**ARGLU1 Arginine and glutamate rich 1, Chlorocebus sabaeus**

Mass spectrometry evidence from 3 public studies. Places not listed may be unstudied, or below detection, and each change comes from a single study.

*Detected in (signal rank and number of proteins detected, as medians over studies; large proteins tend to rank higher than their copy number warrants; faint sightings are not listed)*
COS-7 cells [#1400 of 7900 (1 study)]
Vero E6 cells [#1200 of 5100 (2 studies, 490 to 1800)]
Vero E6 cells (Chlorocebus sabaeus with Severe acute respiratory syndrome coronavirus 2) [#1300 of 5200 (2 studies, 970 to 1600)]